Bacillus subtilis yqfW, Putative nucleotidase YqfW

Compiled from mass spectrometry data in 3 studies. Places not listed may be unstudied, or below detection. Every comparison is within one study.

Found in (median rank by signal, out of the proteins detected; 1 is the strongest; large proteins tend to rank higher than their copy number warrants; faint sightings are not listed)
- cultured cells [rank 1100 of 1700 (1 study)]

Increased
- ymcA deletion vs wild type, before heat shock, in Bacillus subtilis cultures grown in LB medium at 37 °C: quantified only in ymcA 0 min (n=3)
- ymcA deletion vs wild type, late exponential phase, in Bacillus subtilis 168 cells grown in LB: 2.1× (n=4)
- ymcA deletion vs (p)ppGpp0 parent, late exponential phase, in Bacillus subtilis 168 cells grown in LB: 1.9× (n=4)

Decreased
- 3% ethanol (60 min) vs untreated, in Bacillus subtilis PY79 wild-type cells: 1.6× (n=3)
- 3% ethanol (60 min) vs untreated, in stressosome deletion strain, in Bacillus subtilis PY79 cells with clean deletion of rsbRA-rsbS and all other stressosome components: quantified only in Deletion untreated (n=3)
- 3% ethanol (60 min) vs untreated, in rsbRA/rsbS stop-codon strain, in Bacillus subtilis PY79 cells with stop codons in rsbRA and rsbS and deletion of other stressosome components: quantified only in Stop untreated (n=3)
- 60 min at 54 °C vs before heat shock, ymcA deletion, in Bacillus subtilis cultures grown in LB medium at 37 °C: 4.2× (n=3)